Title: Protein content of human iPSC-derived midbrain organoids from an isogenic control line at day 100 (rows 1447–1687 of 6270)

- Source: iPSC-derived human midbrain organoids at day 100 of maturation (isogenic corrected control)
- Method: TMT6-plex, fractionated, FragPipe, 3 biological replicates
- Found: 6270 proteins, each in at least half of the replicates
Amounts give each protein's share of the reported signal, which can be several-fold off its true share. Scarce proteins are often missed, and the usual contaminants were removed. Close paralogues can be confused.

- SLC25A13 – Electrogenic aspartate/glutamate antiporter SLC25A13, mitochondrial [Q9UJS0]	0.015%
- VBP1 – Prefoldin subunit 3 [P61758]	0.015%
- CCDC6 – Coiled-coil domain-containing protein 6 [Q16204]	0.015%
- EIF3H – Eukaryotic translation initiation factor 3 subunit H [O15372]	0.015%
- THSD4 – Thrombospondin type-1 domain-containing protein 4 [Q6ZMP0]	0.015%
- DNAJC8 – DnaJ homolog subfamily C member 8 [O75937]	0.015%
- SRGAP2 – SLIT-ROBO Rho GTPase-activating protein 2 [O75044]	0.014%
- PGRMC1 – Membrane-associated progesterone receptor component 1 [O00264]	0.014%
- ARHGEF2 – Rho guanine nucleotide exchange factor 2 [Q92974]	0.014%
- SRRM2 – Serine/arginine repetitive matrix protein 2 [Q9UQ35]	0.014%
- BLVRA – Biliverdin reductase A [P53004]	0.014%
- OS9 – Protein OS-9 [Q13438]	0.014%
- HMCN1 – Hemicentin-1 [Q96RW7]	0.014%
- IKBIP – Inhibitor of nuclear factor kappa-B kinase-interacting protein [Q70UQ0]	0.014%
- EDC4 – Enhancer of mRNA-decapping protein 4 [Q6P2E9]	0.014%
- SNCA – Alpha-synuclein [P37840]	0.014%
- PDXP – Chronophin [Q96GD0]	0.014%
- ELAVL2 – ELAV-like protein 2 [Q12926]	0.014%
- FECH – Ferrochelatase, mitochondrial [P22830]	0.014%
- CHMP1A – Charged multivesicular body protein 1a [Q9HD42]	0.014%
- SGPL1 – Sphingosine-1-phosphate lyase 1 [O95470]	0.014%
- NEK9 – Serine/threonine-protein kinase Nek9 [Q8TD19]	0.014%
- ENAH – Protein enabled homolog [Q8N8S7]	0.014%
- DHRS7 – Dehydrogenase/reductase SDR family member 7 [Q9Y394]	0.014%
- YBX1 – Y-box-binding protein 1 [P67809]	0.014%
- AKT1 – RAC-alpha serine/threonine-protein kinase [P31749]	0.014%
- TKFC – Triokinase/FMN cyclase [Q3LXA3]	0.014%
- INF2 – Inverted formin-2 [Q27J81]	0.014%
- SCIN – Scinderin [Q9Y6U3]	0.014%
- GMPR2 – GMP reductase 2 [Q9P2T1]	0.014%
- GORASP2 – Golgi reassembly-stacking protein 2 [Q9H8Y8]	0.014%
- HSD17B10 – 3-hydroxyacyl-CoA dehydrogenase type-2 [Q99714]	0.014%
- RTCA – RNA 3'-terminal phosphate cyclase [O00442]	0.014%
- P2RX3 – P2X purinoceptor 3 [P56373]	0.014%
- DDX6 – Probable ATP-dependent RNA helicase DDX6 [P26196]	0.014%
- DHX30 – ATP-dependent RNA helicase DHX30 [Q7L2E3]	0.014%
- EMC1 – ER membrane protein complex subunit 1 [Q8N766]	0.014%
- SUGP2 – SURP and G-patch domain-containing protein 2 [Q8IX01]	0.014%
- PHLDB1 – Pleckstrin homology-like domain family B member 1 [Q86UU1]	0.014%
- MAP4K4 – Mitogen-activated protein kinase kinase kinase kinase 4 [O95819]	0.014%
- DDX46 – Probable ATP-dependent RNA helicase DDX46 [Q7L014]	0.014%
- EIF2B1 – Translation initiation factor eIF2B subunit alpha [Q14232]	0.014%
- SPOCK2 – Testican-2 [Q92563]	0.014%
- ENOPH1 – Enolase-phosphatase E1 [Q9UHY7]	0.014%
- LAMP1 – Lysosome-associated membrane glycoprotein 1 [P11279]	0.014%
- NCLN – BOS complex subunit NCLN [Q969V3]	0.014%
- VASP – Vasodilator-stimulated phosphoprotein [P50552]	0.014%
- KYAT3 – Kynurenine--oxoglutarate transaminase 3 [Q6YP21]	0.014%
- BCKDHA – 2-oxoisovalerate dehydrogenase subunit alpha, mitochondrial [P12694]	0.014%
- IST1 – IST1 homolog [P53990]	0.014%
- PPM1F – Protein phosphatase 1F [P49593]	0.014%
- NAP1L1 – Nucleosome assembly protein 1-like 1 [P55209]	0.014%
- MSH2 – DNA mismatch repair protein Msh2 [P43246]	0.014%
- MRC2 – C-type mannose receptor 2 [Q9UBG0]	0.014%
- HOOK3 – Protein Hook homolog 3 [Q86VS8]	0.014%
- FREM1 – FRAS1-related extracellular matrix protein 1 [Q5H8C1]	0.014%
- VTA1 – Vacuolar protein sorting-associated protein VTA1 homolog [Q9NP79]	0.014%
- CPXM1 – Probable carboxypeptidase X1 [Q96SM3]	0.014%
- PFDN2 – Prefoldin subunit 2 [Q9UHV9]	0.014%
- ARHGEF7 – Rho guanine nucleotide exchange factor 7 [Q14155]	0.014%
- PHPT1 – 14 kDa phosphohistidine phosphatase [Q9NRX4]	0.014%
- TRIM25 – E3 ubiquitin/ISG15 ligase TRIM25 [Q14258]	0.014%
- CNOT1 – CCR4-NOT transcription complex subunit 1 [A5YKK6]	0.014%
- RBM39 – RNA-binding protein 39 [Q14498]	0.014%
- FABP7 – Fatty acid-binding protein, brain [O15540]	0.014%
- TARS2 – Threonine--tRNA ligase, mitochondrial [Q9BW92]	0.014%
- ELMO2 – Engulfment and cell motility protein 2 [Q96JJ3]	0.014%
- POGLUT2 – Protein O-glucosyltransferase 2 [Q6UW63]	0.014%
- RCN2 – Reticulocalbin-2 [Q14257]	0.014%
- SERPINB1 – Leukocyte elastase inhibitor [P30740]	0.014%
- CHSY1 – Chondroitin sulfate synthase 1 [Q86X52]	0.014%
- RAB18 – Ras-related protein Rab-18 [Q9NP72]	0.014%
- RBBP7 – Histone-binding protein RBBP7 [Q16576]	0.014%
- PPAT – Amidophosphoribosyltransferase [Q06203]	0.014%
- COPS3 – COP9 signalosome complex subunit 3 [Q9UNS2]	0.014%
- COLGALT1 – Procollagen galactosyltransferase 1 [Q8NBJ5]	0.014%
- COLEC12 – Collectin-12 [Q5KU26]	0.014%
- XPOT – Exportin-T [O43592]	0.014%
- PIP4K2A – Phosphatidylinositol 5-phosphate 4-kinase type-2 alpha [P48426]	0.014%
- WDFY1 – WD repeat and FYVE domain-containing protein 1 [Q8IWB7]	0.014%
- FLII – Protein flightless-1 homolog [Q13045]	0.014%
- RPRD1B – Regulation of nuclear pre-mRNA domain-containing protein 1B [Q9NQG5]	0.014%
- CUL4A – Cullin-4A [Q13619]	0.014%
- QPRT – Nicotinate-nucleotide pyrophosphorylase [carboxylating] [Q15274]	0.014%
- XPO5 – Exportin-5 [Q9HAV4]	0.014%
- AGO2 – Protein argonaute-2 [Q9UKV8]	0.014%
- ATP6V0D1 – V-type proton ATPase subunit d 1 [P61421]	0.014%
- CAMSAP2 – Calmodulin-regulated spectrin-associated protein 2 [Q08AD1]	0.014%
- SRSF9 – Serine/arginine-rich splicing factor 9 [Q13242]	0.014%
- PAK2 – Serine/threonine-protein kinase PAK 2 [Q13177]	0.014%
- SET – Protein SET [Q01105]	0.013%
- SNX3 – Sorting nexin-3 [O60493]	0.013%
- RSL1D1 – Ribosomal L1 domain-containing protein 1 [O76021]	0.013%
- CDC42 – Cell division control protein 42 homolog [P60953]	0.013%
- GYS1 – Glycogen [starch] synthase, muscle [P13807]	0.013%
- TCEA1 – Transcription elongation factor A protein 1 [P23193]	0.013%
- CRELD1 – Protein disulfide isomerase CRELD1 [Q96HD1]	0.013%
- MTREX – Exosome RNA helicase MTR4 [P42285]	0.013%
- NHLRC2 – NHL repeat-containing protein 2 [Q8NBF2]	0.013%
- UBE4A – Ubiquitin conjugation factor E4 A [Q14139]	0.013%
- TCEAL5 – Transcription elongation factor A protein-like 5 [Q5H9L2]	0.013%
- DLG1 – Disks large homolog 1 [Q12959]	0.013%
- ADAM10 – Disintegrin and metalloproteinase domain-containing protein 10 [O14672]	0.013%
- STOML2 – Stomatin-like protein 2, mitochondrial [Q9UJZ1]	0.013%
- TMX1 – Thioredoxin-related transmembrane protein 1 [Q9H3N1]	0.013%
- RPS29 – Small ribosomal subunit protein uS14 [P62273]	0.013%
- MYO6 – Unconventional myosin-VI [Q9UM54]	0.013%
- SCRIB – Protein scribble homolog [Q14160]	0.013%
- SF3A2 – Splicing factor 3A subunit 2 [Q15428]	0.013%
- RABL3 – Rab-like protein 3 [Q5HYI8]	0.013%
- KPNA6 – Importin subunit alpha-7 [O60684]	0.013%
- PRDX4 – Peroxiredoxin-4 [Q13162]	0.013%
- EIF2AK2 – Interferon-induced, double-stranded RNA-activated protein kinase [P19525]	0.013%
- RPS24 – Small ribosomal subunit protein eS24 [P62847]	0.013%
- GALK1 – Galactokinase [P51570]	0.013%
- AFDN – Afadin [P55196]	0.013%
- MAP7D1 – MAP7 domain-containing protein 1 [Q3KQU3]	0.013%
- CPNE6 – Copine-6 [O95741]	0.013%
- WDR45B – WD repeat domain phosphoinositide-interacting protein 3 [Q5MNZ6]	0.013%
- PITHD1 – PITH domain-containing protein 1 [Q9GZP4]	0.013%
- EXOC8 – Exocyst complex component 8 [Q8IYI6]	0.013%
- FNBP1L – Formin-binding protein 1-like [Q5T0N5]	0.013%
- SYMPK – Symplekin [Q92797]	0.013%
- HNRNPLL – Heterogeneous nuclear ribonucleoprotein L-like [Q8WVV9]	0.013%
- SRPX2 – Sushi repeat-containing protein SRPX2 [O60687]	0.013%
- PSME1 – Proteasome activator complex subunit 1 [Q06323]	0.013%
- CRISPLD2 – Cysteine-rich secretory protein LCCL domain-containing 2 [Q9H0B8]	0.013%
- AUH – Methylglutaconyl-CoA hydratase, mitochondrial [Q13825]	0.013%
- RBM28 – RNA-binding protein 28 [Q9NW13]	0.013%
- GPS1 – COP9 signalosome complex subunit 1 [Q13098]	0.013%
- DNAJC11 – DnaJ homolog subfamily C member 11 [Q9NVH1]	0.013%
- POFUT2 – GDP-fucose protein O-fucosyltransferase 2 [Q9Y2G5]	0.013%
- WASL – Actin nucleation-promoting factor WASL [O00401]	0.013%
- HMGB3 – High mobility group protein B3 [O15347]	0.013%
- NT5DC1 – 5'-nucleotidase domain-containing protein 1 [Q5TFE4]	0.013%
- PTGES2 – Prostaglandin E synthase 2 [Q9H7Z7]	0.013%
- ALDH1L2 – Mitochondrial 10-formyltetrahydrofolate dehydrogenase [Q3SY69]	0.013%
- C1QBP – Complement component 1 Q subcomponent-binding protein, mitochondrial [Q07021]	0.013%
- NUP133 – Nuclear pore complex protein Nup133 [Q8WUM0]	0.013%
- ATL1 – Atlastin-1 [Q8WXF7]	0.013%
- VAT1 – Synaptic vesicle membrane protein VAT-1 homolog [Q99536]	0.013%
- ACOT9 – Acyl-coenzyme A thioesterase 9, mitochondrial [Q9Y305]	0.013%
- FAM98B – Protein FAM98B [Q52LJ0]	0.013%
- TOR1AIP1 – Torsin-1A-interacting protein 1 [Q5JTV8]	0.013%
- ECH1 – Delta(3,5)-Delta(2,4)-dienoyl-CoA isomerase, mitochondrial [Q13011]	0.013%
- ZC3H18 – Zinc finger CCCH domain-containing protein 18 [Q86VM9]	0.013%
- CTPS1 – CTP synthase 1 [P17812]	0.013%
- FREM2 – FRAS1-related extracellular matrix protein 2 [Q5SZK8]	0.013%
- ARL8B – ADP-ribosylation factor-like protein 8B [Q9NVJ2]	0.013%
- LSS – Lanosterol synthase [P48449]	0.013%
- SPART – Spartin [Q8N0X7]	0.013%
- PRDX3 – Thioredoxin-dependent peroxide reductase, mitochondrial [P30048]	0.013%
- DDX23 – Probable ATP-dependent RNA helicase DDX23 [Q9BUQ8]	0.013%
- SCYL1 – N-terminal kinase-like protein [Q96KG9]	0.013%
- DHX29 – ATP-dependent RNA helicase DHX29 [Q7Z478]	0.013%
- TMSB4X – Thymosin beta-4 [P62328]	0.013%
- AGK – Acylglycerol kinase, mitochondrial [Q53H12]	0.013%
- NME2 – Nucleoside diphosphate kinase B [P22392]	0.013%
- MAD1L1 – Mitotic spindle assembly checkpoint protein MAD1 [Q9Y6D9]	0.013%
- PPM1G – Protein phosphatase 1G [O15355]	0.013%
- DIAPH2 – Protein diaphanous homolog 2 [O60879]	0.013%
- EIF3E – Eukaryotic translation initiation factor 3 subunit E [P60228]	0.013%
- CCDC47 – PAT complex subunit CCDC47 [Q96A33]	0.013%
- EGFL6 – Epidermal growth factor-like protein 6 [Q8IUX8]	0.013%
- NEDD4L – E3 ubiquitin-protein ligase NEDD4-like [Q96PU5]	0.013%
- PPFIA1 – Liprin-alpha-1 [Q13136]	0.013%
- SNRPD1 – Small nuclear ribonucleoprotein Sm D1 [P62314]	0.013%
- ANPEP – Aminopeptidase N [P15144]	0.013%
- PMPCB – Mitochondrial-processing peptidase subunit beta [O75439]	0.013%
- AGPAT1 – 1-acyl-sn-glycerol-3-phosphate acyltransferase alpha [Q99943]	0.013%
- NME3 – Nucleoside diphosphate kinase 3 [Q13232]	0.013%
- SART1 – U4/U6.U5 tri-snRNP-associated protein 1 [O43290]	0.013%
- YY1 – Transcriptional repressor protein YY1 [P25490]	0.013%
- HNRNPH3 – Heterogeneous nuclear ribonucleoprotein H3 [P31942]	0.013%
- NUP214 – Nuclear pore complex protein Nup214 [P35658]	0.013%
- PFN2 – Profilin-2 [P35080]	0.013%
- ARF4 – ADP-ribosylation factor 4 [P18085]	0.013%
- SMAP1 – Stromal membrane-associated protein 1 [Q8IYB5]	0.013%
- STK24 – Serine/threonine-protein kinase 24 [Q9Y6E0]	0.013%
- CARM1 – Histone-arginine methyltransferase CARM1 [Q86X55]	0.013%
- SEH1L – Nucleoporin SEH1 [Q96EE3]	0.013%
- ACAD9 – Complex I assembly factor ACAD9, mitochondrial [Q9H845]	0.013%
- SNW1 – SNW domain-containing protein 1 [Q13573]	0.013%
- ARGLU1 – Arginine and glutamate-rich protein 1 [Q9NWB6]	0.013%
- RSU1 – Ras suppressor protein 1 [Q15404]	0.013%
- PCK2 – Phosphoenolpyruvate carboxykinase [GTP], mitochondrial [Q16822]	0.013%
- SPTB – Spectrin beta chain, erythrocytic [P11277]	0.013%
- YLPM1 – YLP motif-containing protein 1 [P49750]	0.013%
- ROR2 – Tyrosine-protein kinase transmembrane receptor ROR2 [Q01974]	0.013%
- PMM2 – Phosphomannomutase 2 [O15305]	0.013%
- TUBB8 – Tubulin beta-8 chain [Q3ZCM7]	0.013%
- GNPDA1 – Glucosamine-6-phosphate deaminase 1 [P46926]	0.013%
- MICU1 – Calcium uptake protein 1, mitochondrial [Q9BPX6]	0.013%
- DHRS4 – Dehydrogenase/reductase SDR family member 4 [Q9BTZ2]	0.013%
- MTAP – S-methyl-5'-thioadenosine phosphorylase [Q13126]	0.013%
- SCP2 – Sterol carrier protein 2 [P22307]	0.013%
- GFUS – GDP-L-fucose synthase [Q13630]	0.013%
- ATP6V1D – V-type proton ATPase subunit D [Q9Y5K8]	0.013%
- TIMP2 – Metalloproteinase inhibitor 2 [P16035]	0.013%
- SRP14 – Signal recognition particle 14 kDa protein [P37108]	0.013%
- ILKAP – Integrin-linked kinase-associated serine/threonine phosphatase 2C [Q9H0C8]	0.013%
- DHH – Desert hedgehog protein [O43323]	0.013%
- RHOG – Rho-related GTP-binding protein RhoG [P84095]	0.013%
- RPL15 – Large ribosomal subunit protein eL15 [P61313]	0.013%
- NUCB2 – Nucleobindin-2 [P80303]	0.013%
- ABCD3 – ATP-binding cassette sub-family D member 3 [P28288]	0.012%
- DNAJC10 – DnaJ homolog subfamily C member 10 [Q8IXB1]	0.012%
- RPL23 – Large ribosomal subunit protein uL14 [P62829]	0.012%
- AP2S1 – AP-2 complex subunit sigma [P53680]	0.012%
- IGSF10 – Immunoglobulin superfamily member 10 [Q6WRI0]	0.012%
- USP15 – Ubiquitin carboxyl-terminal hydrolase 15 [Q9Y4E8]	0.012%
- PTPRF – Receptor-type tyrosine-protein phosphatase F [P10586]	0.012%
- DNAJB11 – DnaJ homolog subfamily B member 11 [Q9UBS4]	0.012%
- CSRP2 – Cysteine and glycine-rich protein 2 [Q16527]	0.012%
- CARS2 – Probable cysteine--tRNA ligase, mitochondrial [Q9HA77]	0.012%
- H2AX – Histone H2AX [P16104]	0.012%
- RBP1 – Retinol-binding protein 1 [P09455]	0.012%
- COASY – Bifunctional coenzyme A synthase [Q13057]	0.012%
- PIN1 – Peptidyl-prolyl cis-trans isomerase NIMA-interacting 1 [Q13526]	0.012%
- KDM1A – Lysine-specific histone demethylase 1A [O60341]	0.012%
- MTOR – Serine/threonine-protein kinase mTOR [P42345]	0.012%
- CIAPIN1 – Anamorsin [Q6FI81]	0.012%
- MAMDC2 – MAM domain-containing protein 2 [Q7Z304]	0.012%
- YTHDC1 – YTH domain-containing protein 1 [Q96MU7]	0.012%
- FTH1 – Ferritin heavy chain [P02794]	0.012%
- RPL34 – Large ribosomal subunit protein eL34 [P49207]	0.012%
- SNX18 – Sorting nexin-18 [Q96RF0]	0.012%
- MICAL1 – [F-actin]-monooxygenase MICAL1 [Q8TDZ2]	0.012%
- GOLGA2 – Golgin subfamily A member 2 [Q08379]	0.012%
- WDR37 – WD repeat-containing protein 37 [Q9Y2I8]	0.012%
- PYCR2 – Pyrroline-5-carboxylate reductase 2 [Q96C36]	0.012%
- STAG2 – Cohesin subunit SA-2 [Q8N3U4]	0.012%
- LBR – Delta(14)-sterol reductase LBR [Q14739]	0.012%
- S100A10 – Protein S100-A10 [P60903]	0.012%
- RNF40 – E3 ubiquitin-protein ligase BRE1B [O75150]	0.012%
- RUSF1 – RUS family member 1 [Q96GQ5]	0.012%
- CETN2 – Centrin-2 [P41208]	0.012%
- UBASH3B – Ubiquitin-associated and SH3 domain-containing protein B [Q8TF42]	0.012%
- CSK – Tyrosine-protein kinase CSK [P41240]	0.012%
- EIF1AX – Eukaryotic translation initiation factor 1A, X-chromosomal [P47813]	0.012%
- TMED4 – Transmembrane emp24 domain-containing protein 4 [Q7Z7H5]	0.012%